## PTPRC Uncharacterized protein in Cavia porcellus

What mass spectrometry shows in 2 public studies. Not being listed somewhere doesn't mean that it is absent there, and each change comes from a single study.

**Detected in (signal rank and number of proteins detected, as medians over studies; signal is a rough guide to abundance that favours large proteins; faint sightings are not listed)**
  choroid: rank 1700 of 6700 (1 study)
  sclera: rank 3300 of 6100 (1 study)

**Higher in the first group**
  aortic constriction plus isoproterenol heart failure vs sham control, in left ventricle free wall of guinea pig hearts: 1.6× (n=4)